== XP_020927108 (ATP synthase-coupling factor 6, mitochondrial), Sus scrofa ==

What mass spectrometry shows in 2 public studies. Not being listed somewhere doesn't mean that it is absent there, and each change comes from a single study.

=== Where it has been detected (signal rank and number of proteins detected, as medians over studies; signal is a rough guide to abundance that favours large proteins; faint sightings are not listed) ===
* adenohypophysis: #690 of 2600 (1 study)
* liver: #830 of 1500 (1 study)

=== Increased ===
* MIDY (mutant INS gene induced diabetes) vs wild type [liver of two-year-old female pigs]: 1.9× (n=4)